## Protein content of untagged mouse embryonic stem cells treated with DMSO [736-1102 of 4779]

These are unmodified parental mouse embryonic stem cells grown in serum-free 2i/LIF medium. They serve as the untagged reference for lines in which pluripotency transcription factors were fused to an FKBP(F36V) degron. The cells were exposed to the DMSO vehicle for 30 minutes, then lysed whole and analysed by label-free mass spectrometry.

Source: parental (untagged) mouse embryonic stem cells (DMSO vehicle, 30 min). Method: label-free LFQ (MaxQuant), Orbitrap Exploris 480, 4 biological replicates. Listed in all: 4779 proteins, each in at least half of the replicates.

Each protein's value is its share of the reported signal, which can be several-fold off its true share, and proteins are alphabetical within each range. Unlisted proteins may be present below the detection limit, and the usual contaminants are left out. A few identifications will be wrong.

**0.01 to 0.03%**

| gene | description |
| --- | --- |
| Abcf1 | ATP-binding cassette sub-family F member 1 |
| Acaa1a | 3-ketoacyl-CoA thiolase A, peroxisomal |
| Acin1 | Apoptotic chromatin condensation inducer in the nucleus |
| Actr2 | Actin-related protein 2 |
| Actr3 | Actin-related protein 3 |
| Acy1 | Aminoacylase-1 |
| Adi1 | Acireductone dioxygenase |
| Adsl | Adenylosuccinate lyase |
| Adss2 | Adenylosuccinate synthetase isozyme 2 |
| Aifm1 | Apoptosis-inducing factor 1, mitochondrial |
| Aimp1 | Aminoacyl tRNA synthase complex-interacting multifunctional protein 1 |
| Aimp2 | Aminoacyl tRNA synthase complex-interacting multifunctional protein 2 |
| Ak1 | Adenylate kinase isoenzyme 1 |
| Ak2 | Adenylate kinase 2, mitochondrial |
| Aldh18a1 | Delta-1-pyrroline-5-carboxylate synthase |
| Aldh7a1 | Alpha-aminoadipic semialdehyde dehydrogenase |
| Anxa6 | Annexin A6 |
| Anxa7 | Annexin A7 |
| Ap2a1 | AP-2 complex subunit alpha-1 |
| Ap2b1 | AP-2 complex subunit beta |
| Api5 | Apoptosis inhibitor 5 |
| Arcn1 | Coatomer subunit delta |
| Arpc1b | Actin-related protein 2/3 complex subunit 1B |
| Arpc2 | Actin-related protein 2/3 complex subunit 2 |
| Arpc3 | Actin-related protein 2/3 complex subunit 3 |
| Arpc4 | Actin-related protein 2/3 complex subunit 4 |
| Atp2a2 | Sarcoplasmic/endoplasmic reticulum calcium ATPase 2 |
| Atp5if1 | ATPase inhibitor, mitochondrial |
| Atp5mj | ATP synthase F(0) complex subunit j, mitochondrial |
| Atp6v1b2 | V-type proton ATPase subunit B, brain isoform |
| Atxn10 | Ataxin-10 |
| Atxn2l | Ataxin-2-like protein |
| Banf1 | Barrier-to-autointegration factor |
| Bcas2 | Pre-mRNA-splicing factor SPF27 |
| Bclaf1 | Bcl-2-associated transcription factor 1 |
| Blmh | Bleomycin hydrolase |
| Blvrb | Flavin reductase (NADPH) |
| Bop1 | Ribosome biogenesis protein BOP1 |
| Bpnt1 | 3'(2'),5'-bisphosphate nucleotidase 1 |
| Brd4 | Bromodomain-containing protein 4 |
| Capza2 | F-actin-capping protein subunit alpha-2 |
| Casp3 | Caspase-3 |
| Cat | Catalase |
| Cbr1 | Carbonyl reductase [NADPH] 1 |
| Cbx1 | Chromobox protein homolog 1 |
| Ccnb1 | G2/mitotic-specific cyclin-B1 |
| Cdc5l | Cell division cycle 5-like protein |
| Cdk11b | Cyclin-dependent kinase 11B |
| Cdk4 | Cyclin-dependent kinase 4 |
| Celf1 | CUGBP Elav-like family member 1 |
| Cenpc | Centromere protein C |
| Chchd3 | MICOS complex subunit Mic19 |
| Ciapin1 | Anamorsin |
| Ckap4 | Cytoskeleton-associated protein 4 |
| Clic1 | Chloride intracellular channel protein 1 |
| Clta | Clathrin light chain A |
| Cmtm7 | CKLF-like MARVEL transmembrane domain-containing protein 7 |
| Cnot1 | CCR4-NOT transcription complex subunit 1 |
| Cobl | Protein cordon-bleu |
| Copa | Coatomer subunit alpha |
| Copb1 | Coatomer subunit beta |
| Copb2 | Coatomer subunit beta' |
| Copg1 | Coatomer subunit gamma-1 |
| Cops2 | COP9 signalosome complex subunit 2 |
| Cops3 | COP9 signalosome complex subunit 3 |
| Cops4 | COP9 signalosome complex subunit 4 |
| Cops6 | COP9 signalosome complex subunit 6 |
| Coq6 | Ubiquinone biosynthesis monooxygenase COQ6, mitochondrial |
| Coro1b | Coronin-1B |
| Cox4i1 | Cytochrome c oxidase subunit 4 isoform 1, mitochondrial |
| Cox5b | Cytochrome c oxidase subunit 5B, mitochondrial |
| Cox6c | Cytochrome c oxidase subunit 6C |
| Crnkl1 | Crooked neck-like protein 1 |
| Crocc | Rootletin |
| Csde1 | Cold shock domain-containing protein E1 |
| Csnk2a2 | Casein kinase II subunit alpha' |
| Csnk2b | Casein kinase II subunit beta |
| Csrp1 | Cysteine and glycine-rich protein 1 |
| Cth | Cystathionine gamma-lyase |
| Ctnnb1 | Catenin beta-1 |
| Ctps1 | CTP synthase 1 |
| Ctsb | Cathepsin B |
| Cttn | Src substrate cortactin |
| Cul4b | Cullin-4B |
| Cyb5a | Cytochrome b5 |
| Cyb5b | Cytochrome b5 type B |
| Cyc1 | Cytochrome c1, heme protein, mitochondrial |
| Cyrib | CYFIP-related Rac1 interactor B |
| Dazap1 | DAZ-associated protein 1 |
| Dcps | m7GpppX diphosphatase |
| Ddx1 | ATP-dependent RNA helicase DDX1 |
| Ddx18 | ATP-dependent RNA helicase DDX18 |
| Ddx19a | ATP-dependent RNA helicase DDX19A |
| Ddx27 | Probable ATP-dependent RNA helicase DDX27 |
| Ddx42 | ATP-dependent RNA helicase DDX42 |
| Ddx6 | Probable ATP-dependent RNA helicase DDX6 |
| Dek | Protein DEK |
| Dlat | Dihydrolipoyllysine-residue acetyltransferase component of pyruvate dehydrogenase complex, mitochondrial |
| Dld | Dihydrolipoyl dehydrogenase, mitochondrial |
| Dnaja2 | DnaJ homolog subfamily A member 2 |
| Dnmt1 | DNA (cytosine-5)-methyltransferase 1 |
| Dnpep | Aspartyl aminopeptidase |
| Dync1li1 | Cytoplasmic dynein 1 light intermediate chain 1 |
| Ebna1bp2 | Probable rRNA-processing protein EBP2 |
| Echs1 | Enoyl-CoA hydratase, mitochondrial |
| Eed | Polycomb protein EED |
| Eef1e1 | Eukaryotic translation elongation factor 1 epsilon-1 |
| Ehd1 | EH domain-containing protein 1 |
| Eif1b/Eif1 | Eukaryotic translation initiation factor 1b |
| Eif3j1/Eif3j2 | Eukaryotic translation initiation factor 3 subunit J-A |
| Eif4g2 | Eukaryotic translation initiation factor 4 gamma 2 |
| Eif5 | Eukaryotic translation initiation factor 5 |
| Ell | RNA polymerase II elongation factor ELL |
| Elp3 | Elongator complex protein 3 |
| Emc8 | ER membrane protein complex subunit 8 |
| Emsy | BRCA2-interacting transcriptional repressor EMSY |
| Enah | Protein enabled homolog |
| Eral1 | GTPase Era, mitochondrial |
| Erp44 | Endoplasmic reticulum resident protein 44 |
| Fam50a | Protein FAM50A |
| Fh | Fumarate hydratase, mitochondrial |
| Ftsj3 | pre-rRNA 2'-O-ribose RNA methyltransferase FTSJ3 |
| Gar1 | H/ACA ribonucleoprotein complex subunit 1 |
| Gcat | 2-amino-3-ketobutyrate coenzyme A ligase, mitochondrial |
| Gcn1 | Stalled ribosome sensor GCN1 |
| Glg1 | Golgi apparatus protein 1 |
| Gna13 | Guanine nucleotide-binding protein subunit alpha-13 |
| Gnb2 | Guanine nucleotide-binding protein G(I)/G(S)/G(T) subunit beta-2 |
| Gnl3 | Guanine nucleotide-binding protein-like 3 |
| Gpx4 | Phospholipid hydroperoxide glutathione peroxidase GPX4 |
| Grhpr | Glyoxylate reductase/hydroxypyruvate reductase |
| Grn | Progranulin |
| Gss | Glutathione synthetase |
| Gstm1 | Glutathione S-transferase Mu 1 |
| Gstm2 | Glutathione S-transferase Mu 2 |
| Hdac2 | Histone deacetylase 2 |
| Hdgfl2 | Hepatoma-derived growth factor-related protein 2 |
| Hebp1 | Heme-binding protein 1 |
| Hmgn2 | Non-histone chromosomal protein HMG-17 |
| Hnrnpdl | Heterogeneous nuclear ribonucleoprotein D-like |
| Hnrnph2 | Heterogeneous nuclear ribonucleoprotein H2 |
| Hsd17b12 | Very-long-chain 3-oxoacyl-CoA reductase |
| Hsd17b4 | Peroxisomal multifunctional enzyme type 2 |
| Hspa14 | Heat shock 70 kDa protein 14 |
| Hspbap1 | HSPB1-associated protein 1 |
| Idi1 | Isopentenyl-diphosphate Delta-isomerase 1 |
| Igf2bp3 | Insulin-like growth factor 2 mRNA-binding protein 3 |
| Ilf2 | Interleukin enhancer-binding factor 2 |
| Impa2 | Inositol monophosphatase 2 |
| Ints7 | Integrator complex subunit 7 |
| Ipo7 | Importin-7 |
| Isyna1 | Inositol-3-phosphate synthase 1 |
| Khdrbs1 | KH domain-containing, RNA-binding, signal transduction-associated protein 1 |
| Kif14 | Kinesin-like protein KIF14 |
| Kif22 | Kinesin-like protein KIF22 |
| Kif5b | Kinesin-1 heavy chain |
| Kpna3 | Importin subunit alpha-4 |
| Kpna4 | Importin subunit alpha-3 |
| Ktn1 | Kinectin |
| Lamb2 | Laminin subunit beta-2 |
| Lamc1 | Laminin subunit gamma-1 |
| Lamp1 | Lysosome-associated membrane glycoprotein 1 |
| Las1l | Ribosomal biogenesis protein LAS1L |
| Lgals1 | Galectin-1 |
| Lima1 | LIM domain and actin-binding protein 1 |
| Lman1 | Protein ERGIC-53 |
| Lmnb2 | Lamin-B2 |
| Lrpap1 | Alpha-2-macroglobulin receptor-associated protein |
| Lrpprc | Leucine-rich PPR motif-containing protein, mitochondrial |
| Luc7l3 | Luc7-like protein 3 |
| Lypla1 | Acyl-protein thioesterase 1 |
| Macf1 | Microtubule-actin cross-linking factor 1, isoforms 1/2/3/4 |
| Magoh/Magohb | Protein mago nashi homolog |
| Manf | Mesencephalic astrocyte-derived neurotrophic factor |
| Map2k1 | Dual specificity mitogen-activated protein kinase kinase 1 |
| Mov10 | Putative helicase MOV-10 |
| Mrto4 | mRNA turnover protein 4 homolog |
| Mta2 | Metastasis-associated protein MTA2 |
| Mthfd1l | Monofunctional C1-tetrahydrofolate synthase, mitochondrial |
| Mtrex | Exosome RNA helicase MTR4 |
| Mydgf | Myeloid-derived growth factor |
| Myef2 | Myelin expression factor 2 |
| Myo6 | Unconventional myosin-VI |
| Myof | Myoferlin |
| Naa10 | N-alpha-acetyltransferase 10 |
| Naa15 | N-alpha-acetyltransferase 15, NatA auxiliary subunit |
| Ndufa4 | Cytochrome c oxidase subunit NDUFA4 |
| Ndufv1 | NADH dehydrogenase [ubiquinone] flavoprotein 1, mitochondrial |
| Nedd8 | Ubiquitin-like protein NEDD8 |
| Nhp2 | H/ACA ribonucleoprotein complex subunit 2 |
| Nipsnap1 | Protein NipSnap homolog 1 |
| Nob1 | RNA-binding protein NOB1 |
| Noc2l | Nucleolar complex protein 2 homolog |
| Nol9 | Polynucleotide 5'-hydroxyl-kinase NOL9 |
| Nop10 | H/ACA ribonucleoprotein complex subunit 3 |
| Nop14 | Nucleolar protein 14 |
| Nop16 | Nucleolar protein 16 |
| Nqo1 | NAD(P)H dehydrogenase [quinone] 1 |
| Nub1 | NEDD8 ultimate buster 1 |
| Nudcd2 | NudC domain-containing protein 2 |
| Nudt21 | Cleavage and polyadenylation specificity factor subunit 5 |
| Nufip2 | FMR1-interacting protein NUFIP2 |
| Nup62 | Nuclear pore glycoprotein p62 |
| Nup93 | Nuclear pore complex protein Nup93 |
| Nup98 | Nuclear pore complex protein Nup98-Nup96 |
| Oat | Ornithine aminotransferase, mitochondrial |
| Ogt | UDP-N-acetylglucosamine--peptide N-acetylglucosaminyltransferase 110 kDa subunit |
| Pcnp | PEST proteolytic signal-containing nuclear protein |
| Pdap1 | 28 kDa heat- and acid-stable phosphoprotein |
| Pdcd5 | Programmed cell death protein 5 |
| Pdxk | Pyridoxal kinase |
| Pelo | Protein pelota homolog |
| Pfkl | ATP-dependent 6-phosphofructokinase, liver type |
| Phf5a | PHD finger-like domain-containing protein 5A |
| Picalm | Phosphatidylinositol-binding clathrin assembly protein |
| Pin1 | Peptidyl-prolyl cis-trans isomerase NIMA-interacting 1 |
| Plaa | Phospholipase A-2-activating protein |
| Plec | Plectin |
| Pnn | Pinin |
| Polr2e | DNA-directed RNA polymerases I, II, and III subunit RPABC1 |
| Polr2h | DNA-directed RNA polymerases I, II, and III subunit RPABC3 |
| Ppm1g | Protein phosphatase 1G |
| Ppp1cb | Serine/threonine-protein phosphatase PP1-beta catalytic subunit |
| Ppp1cc | Serine/threonine-protein phosphatase PP1-gamma catalytic subunit |
| Ppp1r2 | Protein phosphatase inhibitor 2 |
| Ppp5c | Serine/threonine-protein phosphatase 5 |
| Prdx6 | Peroxiredoxin-6 |
| Prmt5 | Protein arginine N-methyltransferase 5 |
| Prpf4 | U4/U6 small nuclear ribonucleoprotein Prp4 |
| Prpf40a | Pre-mRNA-processing factor 40 homolog A |
| Prrc2c | Protein PRRC2C |
| Psap | Prosaposin |
| Psmd8 | 26S proteasome non-ATPase regulatory subunit 8 |
| Psme1 | Proteasome activator complex subunit 1 |
| Psme2 | Proteasome activator complex subunit 2 |
| Psme3 | Proteasome activator complex subunit 3 |
| Puf60 | Poly(U)-binding-splicing factor PUF60 |
| Pum3 | Pumilio homolog 3 |
| Pycr2 | Pyrroline-5-carboxylate reductase 2 |
| Pym1 | Partner of Y14 and mago |
| Q9D937 | Uncharacterized protein C11orf98 homolog |
| Qars1 | Glutamine--tRNA ligase |
| Rab10 | Ras-related protein Rab-10 |
| Rab11b/Rab11a | Ras-related protein Rab-11B |
| Rab14 | Ras-related protein Rab-14 |
| Rab18 | Ras-related protein Rab-18 |
| Rab5a | Ras-related protein Rab-5A |
| Rac1/Rac2 | Ras-related C3 botulinum toxin substrate 1 |
| Rad51 | DNA repair protein RAD51 homolog 1 |
| Rae1 | mRNA export factor |
| Ranbp2 | E3 SUMO-protein ligase RanBP2 |
| Rangap1 | Ran GTPase-activating protein 1 |
| Rap1b | Ras-related protein Rap-1b |
| Raver1 | Ribonucleoprotein PTB-binding 1 |
| Rbm17 | Splicing factor 45 |
| Rbm19 | Probable RNA-binding protein 19 |
| Rbm39 | RNA-binding protein 39 |
| Rbpms2 | RNA-binding protein with multiple splicing 2 |
| Rdx | Radixin |
| Renbp | N-acylglucosamine 2-epimerase |
| Rif1 | Telomere-associated protein RIF1 |
| Rnps1 | RNA-binding protein with serine-rich domain 1 |
| Rpa1 | Replication protein A 70 kDa DNA-binding subunit |
| Rps6ka1 | Ribosomal protein S6 kinase alpha-1 |
| Rrp1 | Ribosomal RNA processing protein 1 homolog A |
| Rrp12 | RRP12-like protein |
| Rrp9 | U3 small nucleolar RNA-interacting protein 2 |
| RTRAF | RNA transcription, translation and transport factor protein |
| Safb | Scaffold attachment factor B1 |
| Sall1 | Sal-like protein 1 |
| Scpep1 | Retinoid-inducible serine carboxypeptidase |
| Sdhb | Succinate dehydrogenase [ubiquinone] iron-sulfur subunit, mitochondrial |
| Sec13 | Protein SEC13 homolog |
| Septin9 | Septin-9 |
| Serpinb6 | Serpin B6 |
| Sf1 | Splicing factor 1 |
| Sf3b6 | Splicing factor 3B subunit 6 |
| Sgpl1 | Sphingosine-1-phosphate lyase 1 |
| Sh3bgrl3 | SH3 domain-binding glutamic acid-rich-like protein 3 |
| Sharpin | Sharpin |
| Shmt1 | Serine hydroxymethyltransferase, cytosolic |
| Sin3a | Paired amphipathic helix protein Sin3a |
| Slc12a6 | Solute carrier family 12 member 6 |
| Slc16a1 | Monocarboxylate transporter 1 |
| Slc39a10 | Zinc transporter ZIP10 |
| Slc7a5 | Large neutral amino acids transporter small subunit 1 |
| Slirp | SRA stem-loop-interacting RNA-binding protein, mitochondrial |
| Smc1a | Structural maintenance of chromosomes protein 1A |
| Smc3 | Structural maintenance of chromosomes protein 3 |
| Smndc1 | Survival of motor neuron-related-splicing factor 30 |
| Smtnl2 | Smoothelin-like protein 2 |
| Smu1 | WD40 repeat-containing protein SMU1 |
| Smyd5 | Protein-lysine N-trimethyltransferase SMYD5 |
| Snrnp200 | U5 small nuclear ribonucleoprotein 200 kDa helicase |
| Snrnp40 | U5 small nuclear ribonucleoprotein 40 kDa protein |
| Snrpa1 | U2 small nuclear ribonucleoprotein A' |
| Snrpb2 | U2 small nuclear ribonucleoprotein B'' |
| Snrpc | U1 small nuclear ribonucleoprotein C |
| Snx12 | Sorting nexin-12 |
| Snx2 | Sorting nexin-2 |
| Snx5 | Sorting nexin-5 |
| Sorl1 | Sortilin-related receptor |
| Sox2/Sox1 | Transcription factor SOX-2 |
| Spcs1 | Signal peptidase complex subunit 1 |
| Srm | Spermidine synthase |
| Srp68 | Signal recognition particle subunit SRP68 |
| Srrm2 | Serine/arginine repetitive matrix protein 2 |
| Srrt | Serrate RNA effector molecule homolog |
| Ssrp1 | FACT complex subunit SSRP1 |
| Stoml2 | Stomatin-like protein 2, mitochondrial |
| Stt3a | Dolichyl-diphosphooligosaccharide--protein glycosyltransferase subunit STT3A |
| Supt5h | Transcription elongation factor SPT5 |
| Tbca | Tubulin-specific chaperone A |
| Tbcb | Tubulin-folding cofactor B |
| Tcerg1 | Transcription elongation regulator 1 |
| Thop1 | Thimet oligopeptidase |
| Tjp2 | Tight junction protein 2 |
| Tle3 | Transducin-like enhancer protein 3 |
| Tln1 | Talin-1 |
| Tmed10 | Transmembrane emp24 domain-containing protein 10 |
| Tmed2 | Transmembrane emp24 domain-containing protein 2 |
| Tmed9 | Transmembrane emp24 domain-containing protein 9 |
| Tmpo | Lamina-associated polypeptide 2, isoforms alpha/zeta |
| Tmsb10 | Thymosin beta-10 |
| Tpd52 | Tumor protein D52 |
| Tpp1 | Tripeptidyl-peptidase 1 |
| Trim25 | E3 ubiquitin/ISG15 ligase TRIM25 |
| Tsn | Translin |
| Ttc39b | Tetratricopeptide repeat protein 39B |
| Ttc4 | Tetratricopeptide repeat protein 4 |
| Twf1 | Twinfilin-1 |
| Txndc12 | Thioredoxin domain-containing protein 12 |
| Txndc17 | Thioredoxin domain-containing protein 17 |
| Txnl1 | Thioredoxin-like protein 1 |
| Txnrd1 | Thioredoxin reductase 1, cytoplasmic |
| Tyms | Thymidylate synthase |
| U2af2 | Splicing factor U2AF 65 kDa subunit |
| Ubap2 | Ubiquitin-associated protein 2 |
| Ubap2l | Ubiquitin-associated protein 2-like |
| Ube2m | NEDD8-conjugating enzyme Ubc12 |
| Ubtf | Nucleolar transcription factor 1 |
| Ubxn1 | UBX domain-containing protein 1 |
| Uchl5 | Ubiquitin carboxyl-terminal hydrolase isozyme L5 |
| Uhrf1 | E3 ubiquitin-protein ligase UHRF1 |
| Umps | Uridine 5'-monophosphate synthase |
| Uqcr10 | Cytochrome b-c1 complex subunit 9 |
| Uso1 | General vesicular transport factor p115 |
| Usp14 | Ubiquitin carboxyl-terminal hydrolase 14 |
| Usp9x | Ubiquitin carboxyl-terminal hydrolase 9X |
| Utp18 | U3 small nucleolar RNA-associated protein 18 homolog |
| Vapb | Vesicle-associated membrane protein-associated protein B |
| Vat1 | Synaptic vesicle membrane protein VAT-1 homolog |
| Vbp1 | Prefoldin subunit 3 |
| Vps29 | Vacuolar protein sorting-associated protein 29 |
| Vrk1 | Serine/threonine-protein kinase VRK1 |
| Wbp2 | WW domain-binding protein 2 |
| Wdr12 | Ribosome biogenesis protein WDR12 |
| Wdr43 | WD repeat-containing protein 43 |
| Xpnpep1 | Xaa-Pro aminopeptidase 1 |
| Xpo5 | Exportin-5 |
| Xrn2 | 5'-3' exoribonuclease 2 |
| Ybx3 | Y-box-binding protein 3 |
| Ythdf2 | YTH domain-containing family protein 2 |
| Ythdf3 | YTH domain-containing family protein 3 |
| Zc3h15 | Zinc finger CCCH domain-containing protein 15 |
| Zfp62 | Zinc finger protein 62 |
| Znf207 | BUB3-interacting and GLEBS motif-containing protein ZNF207 |